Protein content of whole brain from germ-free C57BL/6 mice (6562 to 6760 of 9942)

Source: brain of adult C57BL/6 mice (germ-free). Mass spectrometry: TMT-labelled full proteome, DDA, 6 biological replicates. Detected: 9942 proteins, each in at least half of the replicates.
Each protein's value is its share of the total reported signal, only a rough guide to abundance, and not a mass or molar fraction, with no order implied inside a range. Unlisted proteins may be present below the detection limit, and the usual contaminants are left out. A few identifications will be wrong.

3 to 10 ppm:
Ankyrin repeat and BTB/POZ domain-containing protein 2 (Abtb2) [Q7TQI7]
Acireductone dioxygenase (Adi1) [Q99JT9]
ATPase family gene 2 protein homolog B (Afg2b) [A0A7N9VSG0]
Allograft inflammatory factor 1 (Aif1) [O70200]
Angiomotin-like protein 1 (Amotl1) [Q9D4H4]
Ankyrin repeat domain-containing protein 54 (Ankrd54) [Q91WK7]
Adenine nucleotide translocase lysine N-methyltransferase (Antkmt) [Q501J2]
AP-4 complex subunit mu-1 (Ap4m1) [Q9JKC7]
Apoptotic protease-activating factor 1 (Apaf1) [O88879]
Amyloid beta precursor protein binding family B member 2 (Apbb2) [Q9DBR4]
Apolipoprotein B-100 (Apob) [E9Q414]
AT-rich interactive domain-containing protein 2 (Arid2) [E9Q7E2]
Protein ARK2N (Ark2n) [Q8BH50]
Beta-arrestin-2 (Arrb2) [Q91YI4]
Aspartate beta-hydroxylase domain-containing protein 1 (Asphd1) [Q2TA57]
Activating transcription factor 7-interacting protein 1 (Atf7ip) [Q7TT18]
Probable phospholipid-transporting ATPase IIB (Atp9b) [P98195]
Gamma-butyrobetaine dioxygenase (Bbox1) [Q924Y0]
Biogenesis of lysosome-related organelles complex 1 subunit 4 (Bloc1s4) [Q8VED2]
BTB/POZ domain-containing protein 10 (Btbd10) [Q80X66]
Coiled-coil domain-containing protein 134 (Ccdc134) [Q8C7V8]
Coiled-coil domain-containing protein 8 homolog (Ccdc8) [D3YZV8]
Translation initiation factor eIF2 assembly protein (Cdc123) [Q8CII2]
Cyclin-dependent kinase 20 (Cdk20) [Q9JHU3]
Centrosomal protein of 78 kDa (Cep78) [Q6IRU7]
Choline kinase alpha (Chka) [O54804]
Muscarinic acetylcholine receptor M3 (Chrm3) [Q9ERZ3]
Neuronal acetylcholine receptor subunit alpha-4 (Chrna4) [O70174]
Metal transporter CNNM4 (Cnnm4) [Q69ZF7]
Ceramide-1-phosphate transfer protein (Cptp) [Q8BS40]
Cysteine-rich motor neuron 1 protein (Crim1) [Q9JLL0]
Beta-crystallin B1 (Crybb1) [Q9WVJ5]
CXXC-type zinc finger protein 1 (Cxxc1) [Q9CWW7]
Cytochrome b5 reductase 4 (Cyb5r4) [Q3TDX8]
Leydig cell tumor 10 kDa protein homolog (D8Ertd738e) [Q8R1F0]
Disabled homolog 2 (Dab2) [P98078]
Dolichyl-diphosphooligosaccharide--protein glycosyltransferase subunit DAD1 (Dad1) [P61804]
DDB1- and CUL4-associated factor 10 (Dcaf10) [A2AKB9]
Dihydrofolate reductase (Dhfr) [P00375]
Dehydrogenase/reductase SDR family member 13 (Dhrs13) [Q5SS80]
Dimethyladenosine transferase (Dimt1) [Q9D0D4]
Dedicator of cytokinesis protein 6 (Dock6) [Q8VDR9]
Protein Dok-7 (Dok7) [Q18PE0]
Zinc finger protein ubi-d4 (Dpf2) [Q61103]
Dual specificity protein phosphatase 22 (Dusp22) [Q99N11]
Segment polarity protein dishevelled homolog DVL-3 (Dvl3) [Q61062]
Endothelin receptor type B (Ednrb) [P48302]
Polycomb protein EED (Eed) [Q921E6]
Peroxisomal bifunctional enzyme (Ehhadh) [Q9DBM2]
Interferon-induced, double-stranded RNA-activated protein kinase (Eif2ak2) [Q03963]
Very long chain fatty acid elongase 5 (Elovl5) [Q8BHI7]
Epoxide hydrolase 4 (Ephx4) [Q6IE26]
Receptor tyrosine-protein kinase erbB-3 (Erbb3) [Q61526]
Protein FAM219A (Fam219a) [Q9D772]
F-box and WD-40 domain protein 9 (Fbxw9) [F8VPX2]
Fibroblast growth factor receptor 1 (Fgfr1) [P16092]
FHF complex subunit HOOK-interacting protein 2B (Fhip2b) [Q80YR2]
FK506-binding protein-like (Fkbpl) [O35450]
Protein farnesyltransferase/geranylgeranyltransferase type-1 subunit alpha (Fnta) [Q61239]
Fibroblast growth factor receptor substrate 3 (Frs3) [Q91WJ0]
GA-binding protein alpha chain (Gabpa) [Q00422]
Polypeptide N-acetylgalactosaminyltransferase 1 (Galnt1) [O08912]
Glutamyl-tRNA(Gln) amidotransferase subunit C, mitochondrial (Gatc) [Q8CBY0]
GTP cyclohydrolase 1 (Gch1) [Q05915]
Ganglioside-induced differentiation-associated protein 2 (Gdap2) [Q9DBL2]
Gap junction gamma-2 protein (Gjc2) [Q8BQU6]
Glycerate kinase (Glyctk) [Q8QZY2]
Glycerol-3-phosphate acyltransferase 1, mitochondrial (Gpam) [Q61586]
G patch domain-containing protein 11 (Gpatch11) [Q3UFS4]
G-protein coupled receptor 165 (Gpr165) [Q3V3A3]
Histone PARylation factor 1 (Hpf1) [Q8CFE2]
Iduronate 2-sulfatase (Ids) [Q08890]
Antiviral innate immune response effector IFIT1 (Ifit1) [Q64282]
Intraflagellar transport protein 80 homolog (Ift80) [Q8K057]
Immunoglobulin kappa constant (Igkc) [P01837]
Integrator complex subunit 10 (Ints10) [Q8K2A7]
Integrator complex subunit 8 (Ints8) [Q80V86]
Tyrosine-protein kinase JAK2 (Jak2) [Q62120]
Voltage-gated potassium channel KCNC2 (Kcnc2) [Q14B80]
A-type voltage-gated potassium channel KCND1 (Kcnd1) [Q03719]
Potassium channel subfamily T member 2 (Kcnt2) [D3Z649]
Lysosome-associated membrane glycoprotein 5 (Lamp5) [Q9D387]
LIM domain-binding protein 3 (Ldb3) [Q9JKS4]
LHFPL tetraspan subfamily member 2 protein (Lhfpl2) [Q8BGA2]
Lysophosphatidylcholine acyltransferase 2 (Lpcat2) [Q8BYI6]
Low-density lipoprotein receptor-related protein 11 (Lrp11) [Q8CB67]
Leucine-rich repeat transmembrane neuronal protein 3 (Lrrtm3) [Q8BZ81]
MAD2L1-binding protein (Mad2l1bp) [Q9DCX1]
Beta-mannosidase (Manba) [Q8K2I4]
Mitogen-activated protein kinase kinase kinase 2 (Map3k2) [Q61083]
Mediator of RNA polymerase II transcription subunit 14 (Med14) [A2ABV5]
Myocyte-specific enhancer factor 2C (Mef2c) [Q8CFN5]
Protein MEMO1 (Memo1) [Q91VH6]
Menin (Men1) [O88559]
Major facilitator superfamily domain-containing protein 4A (Mfsd4a) [Q6PDC8]
Ubiquitin carboxyl-terminal hydrolase MINDY-3 (Mindy3) [Q9CV28]
CDK-activating kinase assembly factor MAT1 (Mnat1) [P51949]
Probable N-acetyltransferase 14 (Nat14) [Q8BVG8]
H/ACA ribonucleoprotein complex subunit 2 (Nhp2) [Q9CRB2]
Serine/threonine-protein kinase NLK (Nlk) [O54949]
28S rRNA (cytosine-C(5))-methyltransferase (Nop2) [Q922K7]
Nephrocystin-4 (Nphp4) [P59240]
Atrial natriuretic peptide receptor 2 (Npr2) [Q6VVW5]
Non-structural maintenance of chromosomes element 3 homolog (Nsmce3) [Q9CPR8]
N-terminal Xaa-Pro-Lys N-methyltransferase 1 (Ntmt1) [Q8R2U4]
NUAK family SNF1-like kinase 1 (Nuak1) [Q641K5]
Cytosolic Fe-S cluster assembly factor NUBP1 (Nubp1) [Q9R060]
Diphosphoinositol polyphosphate phosphohydrolase 2 (Nudt4) [Q8R2U6]
Neurexophilin-3 (Nxph3) [Q91VX5]
Ubiquitin thioesterase OTUB2 (Otub2) [Q9CQX0]
Partitioning defective 6 homolog alpha (Pard6a) [Q9Z101]
PRKC apoptosis WT1 regulator protein (Pawr) [Q925B0]
Protocadherin-8 (Pcdh8) [Q7TSK3]
Polycomb group RING finger protein 2 (Pcgf2) [P23798]
Pecanex-like protein 1 (Pcnx1) [Q9QYC1]
Platelet-derived growth factor receptor alpha (Pdgfra) [P26618]
PDZ and LIM domain protein 7 (Pdlim7) [Q3TJD7]
PHD finger protein 6 (Phf6) [Q9D4J7]
Cytosolic phospholipase A2 (Pla2g4a) [P47713]
1-phosphatidylinositol 4,5-bisphosphate phosphodiesterase delta-4 (Plcd4) [Q8K3R3]
Pleckstrin homology domain-containing family O member 1 (Plekho1) [Q9JIY0]
Phospholipid phosphatase 4 (Plpp4) [Q0VBU9]
Suppressor of SWI4 1 homolog (Ppan) [Q91YU8]
Proline-rich protein 18 (Prr18) [Q6PAN7]
Pituitary tumor-transforming gene 1 protein-interacting protein (Pttg1ip) [Q8R143]
Pseudouridylate synthase 7 homolog (Pus7) [Q91VU7]
Protein C1orf43 homolog (Q8R092)
UPF0449 protein C19orf25 homolog (Q9D7E4)
Ras-related protein Rab-40C (Rab40c) [Q8VHQ4]
Ral GTPase-activating protein subunit alpha-2 (Ralgapa2) [A3KGS3]
Ras-interacting protein 1 (Rasip1) [Q3U0S6]
RELT-like protein 1 (Rell1) [Q8K2J7]
Regulator of G-protein signaling 10 (Rgs10) [Q9CQE5]
Rho-related GTP-binding protein RhoQ (Rhoq) [Q8R527]
Serine/threonine-protein kinase RIO3 (Riok3) [Q9DBU3]
Regulator of microtubule dynamics protein 2 (Rmdn2) [Q8BSE0]
E3 ubiquitin-protein ligase RNF185 (Rnf185) [Q91YT2]
Ribonuclease P protein subunit p25 (Rpp25) [Q91WE3]
Reticulon-4 receptor-like 1 (Rtn4rl1) [Q8K0S5]
RWD domain-containing protein 2A (Rwdd2a) [Q9D9S3]
Succinate dehydrogenase cytochrome b560 subunit, mitochondrial (Sdhc) [Q9CZB0]
Secretion-regulating guanine nucleotide exchange factor (Sergef) [Q80YD6]
Histone-lysine N-methyltransferase SETD1A (Setd1a) [E9PYH6]
E3 ubiquitin-protein ligase SIAH1A (Siah1a) [P61092]
Serine/threonine-protein kinase SIK2 (Sik2) [Q8CFH6]
SLAIN motif-containing protein 1 (Slain1) [Q68FF7]
Monocarboxylate transporter 4 (Slc16a3) [P57787]
Synaptic vesicular amine transporter (Slc18a2) [Q8BRU6]
Brain mitochondrial carrier protein 1 (Slc25a14) [Q9Z2B2]
Sodium- and chloride-dependent GABA transporter 2 (Slc6a13) [P31649]
Cationic amino acid transporter 2 (Slc7a2) [P18581]
Serine palmitoyltransferase 1 (Sptlc1) [O35704]
Serine/arginine repetitive matrix protein 3 (Srrm3) [Q80WV7]
Translocon-associated protein subunit beta (Ssr2) [Q9CPW5]
Somatostatin receptor type 2 (Sstr2) [P30875]
StAR-related lipid transfer protein 5 (Stard5) [Q9EPQ7]
Steryl-sulfatase (Sts) [P50427]
SUN domain-containing ossification factor (Suco) [Q8C341]
Synapse differentiation-inducing gene protein 1 (Syndig1) [A2ANU3]
TBC1 domain family, member 19 (Tbc1d19) [Q8VDV7]
F-box-like/WD repeat-containing protein TBL1X (Tbl1x) [Q9QXE7]
Alpha-globin transcription factor CP2 (Tfcp2) [Q9ERA0]
Trimethylguanosine synthase (Tgs1) [Q923W1]
Thrombospondin-1 (Thbs1) [P35441]
Serine/threonine-protein kinase tousled-like 2 (Tlk2) [O55047]
Transmembrane protein 169 (Tmem169) [Q8BG50]
Transmembrane protein 205 (Tmem205) [Q91XE8]
Transmembrane protein 51 (Tmem51) [Q99LG1]
TOG array regulator of axonemal microtubules protein 1 (Togaram1) [Q6A070]
Torsin-1A (Tor1a) [Q9ER39]
Short transient receptor potential channel 4-associated protein (Trpc4ap) [Q9JLV2]
Transient receptor potential cation channel subfamily M member 7 (Trpm7) [Q923J1]
TSC22 domain family protein 3 (Tsc22d3) [Q9Z2S7]
Tetraspanin-9 (Tspan9) [Q8BJU2]
Testis-specific Y-encoded-like protein 1 (Tspyl1) [O88852]
Thioredoxin domain-containing protein 15 (Txndc15) [Q6P6J9]
Thioredoxin domain-containing protein 16 (Txndc16) [Q7TN22]
Ubiquitin-conjugating enzyme E2 E2 (Ube2e2) [Q91W82]
Ubiquitin-conjugating enzyme E2 Q2 (Ube2q2) [Q8K2Z8]
Putative mitochondrial transporter UCP3 (Ucp3) [P56501]
Protein unc-119 homolog B (Unc119b) [Q8C4B4]
Netrin receptor UNC5B (Unc5b) [Q8K1S3]
Upstream stimulatory factor 2 (Usf2) [Q64705]
Ubiquitin carboxyl-terminal hydrolase 29 (Usp29) [Q9ES63]
Whirlin (Whrn) [Q80VW5]
Protein Wiz (Wiz) [O88286]
DNA repair protein XRCC1 (Xrcc1) [Q60596]
X-ray repair cross-complementing protein 5 (Xrcc5) [P27641]
Carbohydrate deacetylase (Ydjc) [Q14BV6]
Protein YIPF5 (Yipf5) [Q9EQQ2]
Zinc finger CCCH type-containing 7 A (Zc3h7a) [E9PWW6]
AN1-type zinc finger protein 6 (Zfand6) [Q9DCH6]
Zinc finger protein 512B (Zfp512b) [Q6PHP4]
Zinc finger protein ZIC 2 (Zic2) [Q62520]
Zinc finger protein 143 (Znf143) [O70230]
Zinc finger protein 318 (Znf318) [Q99PP2]
Zinc finger protein 592 (Znf592) [Q8BHZ4]
Zinc finger protein 830 (Znf830) [Q8R1N0]
Zinc-regulated GTPase metalloprotein activator 1 (Zng1) [Q8VEH6]